== BMP 20:5_22:6 ==

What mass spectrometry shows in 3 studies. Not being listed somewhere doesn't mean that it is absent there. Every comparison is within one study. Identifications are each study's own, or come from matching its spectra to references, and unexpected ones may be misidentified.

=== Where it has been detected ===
- liver (Mus musculus) | 2 studies
- adrenal gland (Mus musculus) | 1 study
- feces (Mus musculus) | 1 study
- kidney (Mus musculus) | 1 study
- small intestine (Mus musculus) | 1 study
- ear skin (Mus musculus) | 1 study

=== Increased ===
- Spade vs wild type at 10 weeks, in ear skin of mice at 10 weeks of age: 5.4× (n=3)